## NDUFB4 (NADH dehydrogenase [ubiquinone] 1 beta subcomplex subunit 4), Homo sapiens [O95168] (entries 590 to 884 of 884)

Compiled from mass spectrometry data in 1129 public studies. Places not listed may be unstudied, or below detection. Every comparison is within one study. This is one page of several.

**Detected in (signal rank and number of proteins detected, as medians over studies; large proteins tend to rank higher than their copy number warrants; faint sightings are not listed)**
- JeKo-1 cells  rank 3100 of 5500 (1 study)
- A549-ACE2 cells  rank 3100 of 5700 (3 studies, 3000 to 3600)
- iPSC-derived retinal pigment epithelium  rank 3600 of 7600 (1 study)
- cancer cell lines  rank 3500 of 6900 (2 studies, 2800 to 4200)
- U1 cells (Homo sapiens with Human immunodeficiency virus 1)  rank 3400 of 6400 (1 study)
- LM3 cells  rank 3100 of 5300 (1 study)
- BeWo b30 cells  rank 2700 of 4000 (1 study)
- KM12L4a cells  rank 3200 of 5600 (1 study)
- SET-2 cells  rank 3300 of 5900 (1 study)
- HEK293A cells  rank 2800 of 4400 (1 study)
- OECM-1 cells  rank 3500 of 6700 (1 study)
- HEL92.1.7 cells  rank 3300 of 5800 (1 study)
- LS1034 cells  rank 3800 of 7900 (1 study)
- MOLT-4 cells  rank 3200 of 5600 (2 studies, 2700 to 3700)
- SNU-C5 cells (Homo sapiens with Escherichia coli)  rank 4100 of 9100 (1 study)
- vertebra bone marrow  rank 3200 of 5400 (1 study)
- A549-ACE2 cells (Homo sapiens with Severe acute respiratory syndrome coronavirus 2)  rank 3300 of 5700 (3 studies, 2900 to 3700)
- UM-UC-3 cells  rank 3200 of 5200 (1 study)
- WaGa cells (Homo sapiens with Merkel cell polyomavirus)  rank 2800 of 4200 (1 study)
- SNU-C5 cells  rank 4000 of 8000 (1 study)
- A549-hACE2 cells  rank 3700 of 6700 (1 study)
- A549-hACE2 cells (Homo sapiens with Severe acute respiratory syndrome coronavirus 2)  rank 3700 of 6700 (1 study)
- SKM-1 cells  rank 3500 of 6000 (1 study)
- U-937 cells  rank 3600 of 6400 (3 studies, 3400 to 4200)
- LPS141 cells  rank 3700 of 6600 (1 study)
- UT-7 cells  rank 3500 of 5900 (1 study)
- N/TERT keratinocytes  rank 3100 of 4700 (1 study)
- MM6 cells  rank 3500 of 5900 (1 study)
- ME-1 cells  rank 3500 of 5800 (1 study)
- A549 cells (Homo sapiens with Simian adenovirus Y25 with Severe acute respiratory syndrome coronavirus 2)  rank 3700 of 6400 (1 study)
- giant cell tumor of bone cells  rank 3900 of 7000 (1 study)
- TEX cells  rank 3900 of 6800 (1 study)
- GP2d cells  rank 3700 of 6200 (1 study)
- Mono-Mac-6 cells  rank 3700 of 6000 (1 study)
- A549-ACE2 cells (Homo sapiens with Severe acute respiratory syndrome-related coronavirus)  rank 3600 of 5700 (1 study)
- Hs 578T cells  rank 3600 of 5800 (1 study)
- RS4;11 cells  rank 3600 of 5800 (1 study)
- RC-K8 cells  rank 4200 of 7800 (1 study)
- iPSC-derived myoblasts  rank 3600 of 5700 (1 study)
- osteoblasts  rank 4100 of 7100 (1 study)
- A549 cells (Homo sapiens with Human adenovirus C serotype 5)  rank 3600 of 5600 (1 study)
- organotypic epidermis  rank 4000 of 6700 (1 study)
- AsPC-1 cells  rank 4000 of 6700 (1 study)
- embryonic stem cells  rank 4200 of 7200 (5 studies, 730 to 5800)
- PL-21 cells  rank 3800 of 5700 (1 study)
- HFFF-TERT fibroblasts (Homo sapiens with Human betaherpesvirus 5)  rank 4400 of 7800 (1 study)
- MEL202 R625G-DEG cells  rank 4500 of 7900 (1 study)
- iPSC-derived neural cells  rank 4600 of 8300 (1 study)
- HFFF-TERT fibroblasts (Homo sapiens with human cytomegalovirus)  rank 4300 of 7300 (1 study)
- choroid plexus organoids  rank 4000 of 6300 (1 study)
- osteosarcoma cells  rank 4400 of 7100 (1 study)
- embryoid bodies  rank 4400 of 7200 (1 study)
- HaCaT cells (Homo sapiens with Human alphaherpesvirus 1)  rank 3900 of 5800 (1 study)
- Hep3B2.1-7 cells  rank 4200 of 6600 (1 study)
- MRC-5 cells (Homo sapiens with Simian adenovirus Y25 with Severe acute respiratory syndrome coronavirus 2)  rank 4100 of 5900 (1 study)
- MRC-5 cells  rank 4100 of 5900 (1 study)
- kidney tubular epithelial cells  rank 5200 of 9200 (1 study)
- HFFF2 cells  rank 4500 of 6700 (1 study)
- K029A cells  rank 4400 of 6300 (1 study)
- OCI-Ly1 cells  rank 4900 of 7900 (1 study)
- HFFF2 cells (Homo sapiens with Human betaherpesvirus 5)  rank 4600 of 6800 (1 study)
- NCI-H1568 cells  rank 4800 of 7200 (1 study)
- KBM-7 cells  rank 5200 of 7500 (1 study)

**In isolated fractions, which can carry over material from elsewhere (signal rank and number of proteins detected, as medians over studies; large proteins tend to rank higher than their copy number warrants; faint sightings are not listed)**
- retina, RIPA buffer extract  rank 70 of 4600 (1 study)
- HEK293T cells, mitochondria  rank 99 of 2800 (3 studies, 91 to 290)
- U2OS cells, mitochondria-enriched membranes  rank 120 of 3900 (1 study)
- Jurkat cells, SMA-resistant membranes  rank 81 of 1500 (1 study)
- induced pluripotent stem cells, mitochondria-enriched membranes  rank 130 of 3300 (1 study)
- SK-N-AS cells, plasma membrane  rank 190 of 4400 (1 study)
- brain white matter, myelin  rank 200 of 4600 (1 study)
- U2OS cells, mitochondrial membranes  rank 180 of 3600 (1 study)
- substantia nigra, synaptosomes  rank 120 of 1100 (1 study)
- K562 cells, SMA-resistant membranes  rank 100 of 710 (1 study)
- HEK293 cells, mitochondria  rank 280 of 4800 (4 studies, 170 to 690)
- SK-N-BE(2)-C cells, plasma membrane  rank 280 of 4900 (1 study)
- K562 cells, mitochondria insoluble fraction  rank 210 of 2700 (1 study)
- NCI-H358 tumoroids, extracellular matrix extract  rank 220 of 2500 (1 study)
- K562 cells, mitochondria  rank 250 of 3100 (1 study)
- fibroblasts, mitochondria-enriched membranes  rank 270 of 3100 (1 study)
- KG-1a cells, SMA-resistant membranes  rank 260 of 2700 (1 study)
- HCT116 cells, mitochondria  rank 230 of 1900 (2 studies, 200 to 260)
- neuroblastoma xenograft, plasma membrane  rank 360 of 4300 (1 study)
- brain, extracellular matrix  rank 190 of 1200 (1 study)
- umbilical vein endothelial cells, mitochondria  rank 300 of 2900 (1 study)
- skeletal muscle, mitochondria-enriched fraction  rank 200 of 1100 (1 study)
- angular gyrus, sarkosyl-insoluble fraction  rank 540 of 7500 (1 study)
- kidney organoids, cellular fraction  rank 420 of 4100 (1 study)
- K562 cells, mitochondria soluble fraction  rank 310 of 2200 (1 study)
- kidney organoids, extracellular matrix  rank 400 of 3500 (1 study)
- retina, lysis buffer extract  rank 500 of 4400 (1 study)
- kidney tubulointerstitium, cellular fraction  rank 340 of 2000 (1 study)
- IMR-90 cells, insoluble fraction  rank 760 of 7300 (1 study)
- fetal cortex cerebroids, insoluble extracellular matrix fraction  rank 450 of 2500 (1 study)
- iPSC-derived motor neurons, synaptosomes  rank 530 of 3300 (1 study)
- HAP1 cells, mitochondria  rank 490 of 2700 (1 study)
- HEK293F cells, nucleus  rank 670 of 5100 (1 study)
- NLF cells, plasma membrane  rank 640 of 4300 (1 study)
- Kelly cells, plasma membrane  rank 590 of 3400 (1 study)
- A549 cells, nucleus  rank 400 of 1500 (1 study)
- iPSC-derived cardiac fibroblast matrix, decellularized extracellular matrix  rank 770 of 5700 (1 study)
- glomerulus, cellular fraction  rank 490 of 2300 (1 study)
- HL-60 cells, SMA-resistant membranes  rank 380 of 1400 (1 study)
- lung adenocarcinoma cell lines, membranes  rank 480 of 2200 (1 study)
- cerebral cortex, microvessels  rank 820 of 6100 (1 study)
- HEK293 cells, exported nanoparticle-condensate complexes  rank 530 of 2500 (1 study)
- engineered vascular tissue, ECM-enriched extract (guanidine)  rank 960 of 7800 (1 study)
- IMR-90 cells, soluble fraction  rank 1000 of 7100 (1 study)
- DOK cells, migrasomes  rank 570 of 2300 (1 study)
- MCF7 cells, membrane and organelle fraction  rank 510 of 1800 (1 study)
- substantia nigra, neuromelanin granules  rank 510 of 1800 (1 study)
- engineered vascular tissue, soluble extract  rank 1100 of 8100 (1 study)
- MOLM-13 cells, mitochondria  rank 610 of 2100 (1 study)
- foreskin fibroblasts, cytoplasm  rank 1000 of 5900 (1 study)
- NB-EBC1 cells, plasma membrane  rank 960 of 5000 (1 study)
- NCCIT cells, membranes  rank 840 of 3400 (1 study)
- HCT116 cells, membranes  rank 800 of 3100 (2 studies, 500 to 1100)
- liver, low-speed pellet  rank 870 of 3600 (1 study)
- pancreatic cancer cell lines, nucleus  rank 770 of 2800 (1 study)
- MDA-MB-231 cells, nucleus  rank 990 of 4600 (1 study)
- U2OS cells, chromatin  rank 1000 of 4400 (2 studies, 570 to 1500)
- foreskin fibroblasts, nucleus  rank 1000 of 4500 (1 study)
- NBL-S cells, plasma membrane  rank 1100 of 4800 (1 study)
- SH-SY5Y cells, plasma membrane  rank 1100 of 4600 (1 study)
- angular gyrus, Sarkosyl-soluble fraction  rank 1000 of 4000 (1 study)
- liver, microsomes  rank 1000 of 3800 (1 study)
- IMR-5 cells, plasma membrane  rank 1100 of 4500 (1 study)
- rhabdomyosarcoma cells, membranes  rank 1200 of 4500 (1 study)
- BLaER1 cells, chromatin  rank 1200 of 4800 (1 study)
- retinal pigment epithelium, mitochondria-enriched fraction  rank 1100 of 4100 (1 study)
- glioblastoma cells, mitochondria-associated membranes  rank 2000 of 7500 (1 study)

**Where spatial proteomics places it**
- mitochondrion  U2OS cells, NCI-H1975 cells, NCI-H2009 cells, NCI-H727 cells, Flp-In 293 cells, MRC-5 cells, fibroblasts, HEK293 cells, SGBS adipocytes, THP-1 cells, iNeurons, iPSC-CMs, CFBE41o- cells, A549 cells

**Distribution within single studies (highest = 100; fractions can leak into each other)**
- hepatocytes 100, Kupffer cells 20, hepatic stellate cells 17, liver sinusoidal endothelial cells 14
- HL-60 cells 100, MOLM-13 cells 78, EOL-1 cells 72, OCI-AML5 cells 68, down to ML-2 cells 13
- TT cells 100, KYSE-270 cells 87, SU.86.86 cells 78, COR-L24 cells 37
- HUVEC 100, iPSC-derived endothelial cells 29, induced pluripotent stem cells 28
- HepG2 cells 100, SNU-387 cells 72, SNU-182 cells 61, HuH-1 cells 61, down to HLF cells 39
- K562 cells 100, SK-MEL-2 cells 94, NCI-H2030 cells 90, MCF7 cells 76, down to LPS141 cells 35
- SW1990 cells 100, AsPC-1 cells 67, PANC-1 cells 55, HPAC cells 44, down to MIA PaCa-2 cells 20
- HepG2 cells 100, SNU-387 cells 71, HuH-1 cells 61, SNU-182 cells 61, down to PH5CM-LTb1 cells 19
- A2780 cells 100, OVSAHO cells 93, JHOC-5 cells 86, SK-OV-3 cells 78, down to KURAMOCHI cells 40
- MCF10A cells 100, BT-549 cells 35, MDA-MB-231 cells 13
- fractions of MDA-MB-231 cells: motile vesicles 100, blebbisomes 71, large extracellular vesicles 27, small extracellular vesicles 1

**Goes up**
- human 1BR3-hTERT immortalized fibroblasts; 6 Gy irradiation (48 h) vs untreated, in PBRM1 knockout cells: 1.5× (n=2)
- human A1847 ovarian cancer cells; thalidomide-degrader-resistant vs parental: 1.6× (n=4)
- human ASC/TERT1 adipose-derived mesenchymal stem cells carrying an empty vector; osteogenic induction for 14 days vs growth medium (day 0), mock control cells: 1.6× (n=3)
- human ASC/TERT1 adipose-derived mesenchymal stem cells carrying a control shRNA vector; osteogenic induction for 14 days vs growth medium (day 0), control shRNA cells: 1.7× (n=3)
- human bone marrow-derived mesenchymal stromal cells expanded in culture; adipogenic differentiation (14 days) vs undifferentiated: 2.4× (n=5)
- chronically stimulated human primary CD8+ T cells expanded in culture; TWS119 (7 µmol/L) vs DMSO: 1.7× (n=3)
- 10-week cortical organoids differentiated from human induced pluripotent stem cells vs human induced pluripotent stem cells (UCLiOO017-A-1 line); cortical organoids (IDMA medium) vs undifferentiated iPSCs: 1.7× (n=3)
- 10-week cortical organoids differentiated from human induced pluripotent stem cells vs human induced pluripotent stem cells (UCLiOO017-A-1 line); cortical organoids (BrainPhys medium) vs undifferentiated iPSCs: 3.5× (n=3)
- normal human dermal fibroblasts cultured in vitro; conversion into adipocyte-like cells vs non-converted fibroblasts: 2.2× (n=6)
- adipocytes differentiated in culture from stromal vascular fraction cells of human subcutaneous adipose tissue; rosiglitazone vs solvent control: 2.4× (n=7)
- esophageal biopsies from humans; Barrett's esophagus vs normal esophagus: 2× (n=5)
- human GSC456 glioblastoma stem cells; YRDC knockdown vs control knockdown, both in high threonine medium: 1.5× (n=4)
- human Flp-In T-REx HEK293 cells inducibly expressing V5-FLAG-tagged GCase or empty vector; E326K GCase overexpression vs empty vector: 1.7× (n=2)
- human HEK293 cells; alternative oxidase expression vs none, in COX4I1/COX4I2 knockout cells: 2.8× (n=3, technical repeats)
- human HEK293 cells; alternative oxidase expression vs none, in COX6B1 knockout cells: 2.4× (n=3, technical repeats)
- human HEK293 cells; AOX expression in COX6B1 knockout vs COX6B1 knockout: 2.9× (n=3)
- human HEK293T cells; CerS6-Flag transfection vs empty vector: 1.6× (n=4)
- human embryonic stem cell-derived skeletal muscle myotubes (GENEA016 line) differentiated in culture; follistatin vs untreated: 1.6× (n=3)
- human HFF-1 foreskin fibroblasts; HCMV infection (72 h) vs mock, in wild-type cells: 1.5× (n=4)
- human HT-1080 fibrosarcoma cells; RSL3 vs vehicle (DMSO): 1.4× (n=3)
- NP-40-insoluble fraction of human IMR90 lung fibroblasts; replicative senescent vs proliferative: 2× (n=4)
- NP-40-insoluble fraction of human IMR90 lung fibroblasts; replicative senescent vs proliferative, both ATP-supplemented: 1.9× (n=4)
- H9 human embryonic stem cells differentiating into induced neurons by NGN2 induction; day 8 vs day 0 of neuronal differentiation: 1.4× (n=2)
- H9 human embryonic stem cells differentiating into induced neurons by NGN2 induction; day 10 vs day 0 of neuronal differentiation: 1.5× (n=2)
- H9 human embryonic stem cells differentiating into induced neurons by NGN2 induction; day 12 vs day 0 of neuronal differentiation: 1.7× (n=2)
- human iPSC-derived NGN2-induced glial-free excitatory neurons (igNeurons) differentiated from iPSCs; 9 days of differentiation vs undifferentiated iPSCs: 1.8× (n=3)
- human iPSC-derived NGN2-induced glial-free excitatory neurons (igNeurons) differentiated from iPSCs; day 40 neurons vs undifferentiated iPSCs: 3.9× (n=3)
- human iPSC-derived cells carrying doxycycline-inducible NGN2, cultured feeder-free; day 7 of neuronal induction vs undifferentiated iPSCs: 2.1× (n=3)
- human iPSC-derived cells carrying doxycycline-inducible NGN2, cultured feeder-free; day 14 of neuronal induction vs undifferentiated iPSCs: 2.5× (n=3)
- human iPSC-derived cardiomyocytes; day 60 vs day 5 of maturation, wild type: 5.9× (n=3)
- human KOLF2.1J iPSCs differentiated into neurons in culture; day 7 of neuronal differentiation vs undifferentiated iPSCs: 2.8× (n=5)
- human KOLF2.1J iPSCs differentiated into neurons in culture; day 10 of neuronal differentiation vs undifferentiated iPSCs: 3.3× (n=5)
- human KOLF2.1J iPSCs differentiated into neurons in culture; day 14 of neuronal differentiation vs undifferentiated iPSCs: 2.6× (n=5)
- human KOLF2.1J iPSCs differentiated into neurons in culture; day 21 of neuronal differentiation vs undifferentiated iPSCs: 3.7× (n=5)
- human KOLF2.1J iPSCs differentiated into neurons in culture; day 28 of neuronal differentiation vs undifferentiated iPSCs: 2.2× (n=5)
- human NGN3-inducible iPSC-derived neurons (NGN3m line) differentiated in culture; day 5 vs day 0 of doxycycline-induced NGN3 differentiation: 1.5× (n=3)
- human NGN3-inducible iPSC-derived neurons (NGN3m line) differentiated in culture; day 5 vs day 3 of doxycycline-induced NGN3 differentiation: 2× (n=3)
- human Ff-I01 iPSCs differentiated into hepatocyte-like cells in 2D culture; day 7 of differentiation vs day 0 iPSCs: 1.5× (n=3)
- human Ff-I01 iPSCs differentiated into hepatocyte-like cells in 2D culture; day 11 of differentiation vs day 0 iPSCs: 1.5× (n=3)
- human Ff-I01 iPSCs differentiated into hepatocyte-like cells in 2D culture; day 13 of differentiation vs day 0 iPSCs: 2.1× (n=3)
- human Ff-I01 iPSCs differentiated into hepatocyte-like cells in 2D culture; day 17 of differentiation vs day 0 iPSCs: 3.7× (n=2)
- human Ff-I01 iPSCs differentiated into hepatocyte-like cells in 2D culture; day 21 of differentiation vs day 0 iPSCs: 2.7× (n=3)
- human K562 cells with SNORD91A gene inactivated; PMA vs untreated, in SNORD91A-inactivated cells: quantified only in SNORD91A KO PMA (n=4)
- human MDA-MB-231 breast cancer cells; palbociclib (7 days) vs DMSO, in serum-containing medium: 1.5× (n=2)
- human MDA-MB-231 breast cancer cells; palbociclib (7 days) vs DMSO, serum-free medium for the last 24 h: 1.7× (n=3)
- WHO grade I meningioma tumour tissue from patients; formalin-fixed paraffin-embedded vs fresh frozen preservation: 2.3× (n=8)
- pancreatic cells differentiated in vitro from human embryonic stem cell line HUES8; day 59 duct-like organoids vs day 13 pancreatic progenitors: 1.8× (n=3)
- human SH-SY5Y neuroblastoma cells; retinoic acid in 10% FBS for 6 days vs undifferentiated: 1.9× (n=3)
- vastus lateralis skeletal muscle of adult women; long-term endurance training vs untrained, in women: 1.4× (n=8)
- human SW620 colorectal adenocarcinoma cells vs human SW480 colorectal adenocarcinoma cells; SW620 vs SW480 cells: 1.6× (n=3)
- intact dorsal forebrain-enriched telencephalic organoids grown from human H9 embryonic stem cells; day 60 vs day 40: 1.4× (n=3)
- PMA-differentiated human THP-1 macrophages; MVA infection (12 h) vs mock-infected (12 h): 1.4× (n=2)
- PMA-differentiated human THP-1 macrophages vs human THP-1 cells; PMA-differentiated M0 macrophages vs undifferentiated THP-1 monocytes: 1.9× (n=3)

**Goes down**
- migrasomes purified from human 786-O renal carcinoma cells; ITM2B knockdown vs control: 3.2× (n=3)
- human acute myeloid leukaemia cells; TGS1 knockdown vs control shRNA: 1.6× (n=3)
- primary B cells isolated from human peripheral blood and cultured; EBV infection (2 days) vs uninfected: 1.4× (n=3)
- primary B cells isolated from human peripheral blood and cultured; EBV infection (4 days) vs uninfected: 1.4× (n=3)
- human BE(2)-C MYCN-amplified neuroblastoma cells; MitoQ vs untreated: 1.5× (n=3)
- primary human brain microvascular endothelial cells; paraquat (100 µM, 24 h) vs untreated: 1.6× (n=3)
- human BT-549 breast cancer cells vs human MCF-10A breast epithelial cells; BT-549 triple-negative breast cancer cells vs non-tumorigenic MCF-10A cells: 2.5× (n=9)
- cultured human cancer cells; IMT1 (48 h) vs untreated: 2.4× (n=5)
- cultured human cancer cells; IMT1 (96 h) vs untreated: 3.7× (n=5)
- engineered cardiac microtissues from human embryonic stem cell-derived cardiomyocytes and fibroblasts; hESC-macrophage engraftment vs no macrophages, day 3: 1.7× (n=7)
- human cerebral organoids derived from stem cells; day 25 vs day 0 of differentiation: 1.3× (n=4)
- human cerebral organoids derived from stem cells; day 43 vs day 0 of differentiation: 1.3× (n=4)
- human cerebral organoids derived from stem cells; day 70 vs day 0 of differentiation: 1.3× (n=4)
- human cerebral organoids derived from stem cells; day 120 vs day 0 of differentiation: 1.5× (n=4)
- extracellular vesicles isolated from the interstitium of human colon tissue; colon tumour vs non-tumour mucosa: 1.8× (n=10)
- formalin-fixed paraffin-embedded tissue from colorectal cancer patients; primary colorectal cancer tumour vs normal colon tissue: 2.1× (n=16)
- colon tissue from colorectal cancer patients; colorectal cancer tumor vs adjacent normal tissue: 1.8× (n=45)
- human CRL-1620 brain cancer cells; Plasmax vs DMEM culture medium: quantified only in DMEM (n=3)
- human DU145 prostate cancer cells; GC7 vs untreated: 1.7× (n=3)
- human HCT116 colorectal carcinoma cells; Melissa officinalis extract (375 µg/ml, 48 h) vs vehicle control: 1.4× (n=3)
- left ventricular heart tissue of humans; Barth syndrome vs non-failing donors: 4.2× (n=13)
- human HEK293 Flp-In T-REx cells; ATP5MG-tFT expression vs no fusion protein: 1.7× (n=4)
- mitochondria isolated from human HEK293 cells; GTPBP8 knockout vs wild type: 6.9× (n=3)
- human HEK293 cells; MFN2 knockout vs wild type: 1.6× (n=5)
- human HEK293 cells; COX6B1 knockout vs wild type: 4.3× (n=3)
- human HEK293 cells; ATP5F1B knockout vs wild type: 6.7× (n=3)
- human HEK293 cells; SDHA knockout vs control: 3.1× (n=3)
- human HEK cells with inducible His-tagged SPG7; doxycycline-induced SPG7 E409Q vs uninduced (DMSO): 1.5× (n=5)
- human HEK293T cells; DMAC1 knockout vs wild type: 2.5× (n=3)
- human HEK293T cells; FOXRED1 knockout vs wild type: 2.3× (n=3)
- human HEK293T cells; NDUFAF1 knockout vs wild type: 2.4× (n=3)
- human HEK293T cells; NDUFAF4 knockout vs wild type: 2.7× (n=3); this study has 3 more such comparisons
- hepatic progenitor cells (day 9 of differentiation) derived from human embryonic stem cells; HNF4A DNA-binding domain deletion vs wild type, at day 9: 1.8× (n=4)
- immature hepatocytes (day 16 of differentiation) derived from human embryonic stem cells; HNF4A DNA-binding domain deletion vs wild type, at day 16: 1.9× (n=4)
- human HT-1080 cells; PSTK knockout vs wild type: 19× (n=5)
- H9 human embryonic stem cells differentiating into induced neurons by NGN2 induction; day 2 vs day 0 of neuronal differentiation: 1.3× (n=2)
- human induced pluripotent stem cells 201B7 vs human dermal fibroblasts HDF1388 in culture; iPSC 201B7 vs parental dermal fibroblasts: 2× (n=3)
- intestinal biopsies (ileum or colon) from newly diagnosed, treatment-naive patients and healthy controls; Crohn's disease vs healthy control: 1.9× (n=67)
- lysosomes isolated by Lyso-IP from human K562 CRISPRi cells (total lysosomal extract); MYLIP knockdown vs non-targeting control: 1.3× (n=3)
- human K562 cells stably transduced with a lentiviral vector; LIN28A overexpression vs empty vector: 1.4× (n=3)
- adjacent non-tumour kidney tissue from patients with chromophobe renal cell carcinoma; chromophobe renal cell carcinoma tumour vs adjacent healthy kidney tissue: 2.2× (n=10)
- kidney organoids differentiated from human induced pluripotent stem cells; day 34 vs day 22 of differentiation: 1.5× (n=3)
- liver tissue from patients with hepatocellular carcinoma; hepatocellular carcinoma tumor vs adjacent non-tumor tissue: 3.2× (n=124)
- formalin-fixed paraffin-embedded liver tissue from patients with hepatocellular carcinoma; lymphocyte-rich hepatocellular carcinoma vs adjacent normal tissue: 1.6× (n=13)
- membrane proteins from human lung adenocarcinoma cell lines; CL1-5 cell line vs CL1-0 cell line: 2.2× (n=3)
- mitochondria isolated from human MCF-7 cells; ruxolitinib vs untreated, both in hypoxia (1% O2): 2×
- human MDA-MB-231 triple-negative breast cancer cells; TR-57 (150 nM, 48 h) vs DMSO vehicle: 2.5× (n=11)
- human MDA-MB-231 breast cancer cells vs human MCF-10A breast epithelial cells; MDA-MB-231 triple-negative breast cancer cells vs non-tumorigenic MCF-10A cells: 7.1× (n=9)
- human MM.1S multiple myeloma cells; E14 (1 µM, 18 h) vs DMSO: 2.6× (n=4)
- formalin-fixed paraffin-embedded pancreas tissue from people; acinar cell carcinoma vs normal: 1.6× (n=9)
- formalin-fixed paraffin-embedded pancreas tissue from people; pancreatic ductal adenocarcinoma vs normal: 2.1× (n=9)
- human RD embryonal rhabdomyosarcoma cells; STAU1 knockdown vs control: 1.6× (n=3)
- right ventricular myocardium of human hearts; HFrEF with right ventricular dysfunction vs non-failing donor hearts: 1.6× (n=10)
- human SH-SY5Y neuroblastoma cells; differentiation for 10 days vs undifferentiated, wild type: 2.2× (n=3)
- human U251 glioblastoma cells under continuous temozolomide treatment; temozolomide for 21 days vs untreated: 1.9× (n=5)
- human U-2 OS osteosarcoma cells; 32 °C vs 37 °C in non-silencing control cells: quantified only in control 37 °C (n=4)
- chromatin fraction of human U2OS cells; H2O2 (60 min) vs untreated: 1.6× (n=4)
- human WERI-RB1 retinoblastoma cells; etoposide-resistant WERI-ETOR vs parental WERI-RB1: 1.9× (n=5)

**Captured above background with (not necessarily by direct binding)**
- anti-FLAG pull-downs from human AC16 cardiomyocytes; FLAG-PLIN5 pull-down vs FLAG-β-Gal pull-down: quantified only in PLIN5 wt IP (n=3)
- anti-FLAG pull-downs from human AC16 cardiomyocytes; FLAG-PLIN5(Δ461-463) pull-down vs FLAG-β-Gal pull-down: quantified only in PLIN5 Δ461-463 IP (n=3)
- anti-FLAG pull-downs from human cultured cells; COX4-Flag pull-down vs COA7 knockout control: 8.5× (n=3)
- anti-FLAG pull-downs from human cultured cells; TMEM126A-Flag pull-down vs wild-type control, digitonin: 9.1× (n=3)
- streptavidin pull-downs of mitochondrial fractions from human cultured cells expressing TurboID (BF) fusions; NDUFA9 pull-down vs mitochondrial-targeted control, empty vector, DMSO: 5.9× (n=3)
- neutravidin pull-downs of clicked probe-labeled proteins from human epithelial cancer cells; x-alk-IAA probe with UV vs without UV: quantified only in x-alk-IAA UV (n=4)
- GFP-Trap pull-downs from human HEK-293 T-REx Flp-In cells; GFP-METTL9 pull-down vs GFP alone: quantified only in GFP-METTL9 (n=3)
- anti-FLAG pull-downs from human HEK293 cells; FLAG-SFXN4 pull-down vs control pull-down: 4× (n=3)
- anti-FLAG pull-downs from human HEK293 cells; COX4-FLAG pull-down vs untagged control: quantified only in COX4-FLAG WT (n=3)
- GFP-Trap pull-downs from human HEK293 cells overexpressing EGFP-tagged constructs; EGFP-MAST1 truncation mast27 pull-down vs EGFP alone: 11× (n=3)
- GFP-Trap pull-downs from human HEK293 cells overexpressing EGFP-tagged constructs; EGFP-MAST1 truncation mast168 pull-down vs EGFP alone: 9.5× (n=3)
- antibody-guided proximity-labeling pull-downs from human HEK293T cells; anti-SSBP1 antibody vs control IgG: 14× (n=3)
- antibody-guided proximity-labeling pull-downs from human HEK293T cells; anti-TOMM20 antibody vs control IgG: 11× (n=3)
- anti-FLAG pull-downs from human HEK293T cells; NDUFAB1-FLAG pull-down vs wild-type control pull-down: 4.9× (n=3)
- probe-labelled, click-enriched proteins from human HEK293T cells overexpressing ZDHHC15; ZDHHC15(Y184G) vs wild-type ZDHHC15, both labelled with 20-cPr probe: quantified only in Y184G mutant (n=4)
- anti-HA pull-downs from FBXO31-knockout human HEK293T cells expressing HA-FBXO31(ΔF-box, D334N) vs FBXO31-knockout human HEK293T cells without HA-tagged bait, anti-HA pull-downs; HA-FBXO31(ΔF-box, D334N) pull-down vs no-bait control, untreated cells: quantified only in D334N IP (n=3)
- anti-His pull-downs from human HEK293T Flp-In T-REx cells after DSP cross-linking and digitonin lysis; AFG3L2-His pull-down vs cells without His-tagged bait: 10× (n=4)
- anti-His pull-downs from human HEK293T Flp-In T-REx cells after DSP cross-linking and digitonin lysis; AFG3L2 E408Q-His pull-down vs cells without His-tagged bait: 5.7× (n=4)
- GFP-Trap pull-downs from lentivirally transduced human HUVECs; mEGFP-SEC22B pull-down vs mEGFP alone pull-down: 8.8× (n=3)
- human Group 3 medulloblastoma cells; NDP52 IP vs control IP, both irradiated: 3.3× (n=3)
- streptavidin pull-downs of newly synthesized extracellular matrix proteins from human NCI-H358 lung carcinoma cell tumoroids; Ac4GalNAz-labelled pull-down vs vehicle (DMSO) pull-down: 4.1× (n=4)

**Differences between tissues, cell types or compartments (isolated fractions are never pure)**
- Homo sapiens; primary adipocytes vs stromal vascular fraction: 1.8× higher (n=7)
- extracellular vesicles isolated by density gradient from postmortem brain tissue of individuals with Alzheimer's disease; density fraction 7 (mitochondria-enriched EVs) vs fraction 4 (endo-lysosomal-enriched EVs): 8.7× higher (n=8)
- extracellular vesicles isolated by density gradient from postmortem brain tissue of individuals with Alzheimer's disease; density fraction 8 vs fraction 1: 21× higher (n=5)
- Homo sapiens CD4+ T cells; membrane/organelle fraction vs cytosol, resting cells: 2.8× higher (n=3)
- Homo sapiens; embryonic stem cells vs foreskin fibroblasts: 2× lower (n=3)
- laser-capture microdissected formalin-fixed lung tissue from humans; fibroblastic foci vs IPF alveoli: 1.8× lower (n=12)
- Homo sapiens HEK293F cells; nuclear fraction vs cytoplasmic fraction: 7.3× higher (n=4)
- Homo sapiens; hepatic stellate cells vs hepatocytes: 5.5× lower (n=3)
- Homo sapiens; HepG2 cells vs PH5CH hepatocytes: 2.3× higher (n=3)
- Homo sapiens; HUVECs vs iPSCs: 3.3× higher (n=3)
- Homo sapiens iPSC-derived cortical neurons; neurites vs somata, wild-type ZNF804A: 2.3× lower (n=5)
- Homo sapiens; KURAMOCHI vs OVSAHO cells: 2.3× lower (n=6)
- Homo sapiens; KURAMOCHI vs NIHOVCAR3 cells: 1.9× lower (n=6)
- Homo sapiens; KURAMOCHI vs CAOV3 cells: 1.9× lower (n=6)
- Homo sapiens; liver sinusoidal endothelial cells vs hepatocytes: 7.1× lower (n=3)
- extracellular vesicles from human MDA-MB-231 breast cancer cells; MoVes vs small EVs: 210× higher (n=3)
- Homo sapiens; hSYN1::dTomato+ neurons vs SOX2::EGFP+ progenitors at day 40: 1.8× higher (n=3)
- Homo sapiens; hSYN1::dTomato+ neurons vs SOX2::EGFP+ progenitors at day 60: 1.4× higher (n=3)
- Homo sapiens; stroma vs tumor epithelium: 2.8× lower (n=15)
- Homo sapiens; subacromial bursa vs supraspinatus tendon: 1.8× higher (n=7)
- laser-microdissected formalin-fixed post-mortem human brain tissue; white matter vs cortex in control brain: 2.3× lower (n=3)